**LPU83_3281 – Putative epoxide hydrolase protein in Rhizobium favelukesii**

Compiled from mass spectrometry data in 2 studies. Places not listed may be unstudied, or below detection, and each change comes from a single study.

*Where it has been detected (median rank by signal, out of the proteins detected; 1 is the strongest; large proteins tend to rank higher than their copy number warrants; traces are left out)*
  cultured cells — #1200 of 3300 (1 study)

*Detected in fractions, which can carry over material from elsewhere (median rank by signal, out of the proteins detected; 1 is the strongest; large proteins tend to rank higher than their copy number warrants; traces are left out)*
  cultured cells, culture medium — #160 of 1000 (1 study)
  cultured cells, cytosol — #480 of 1800 (1 study)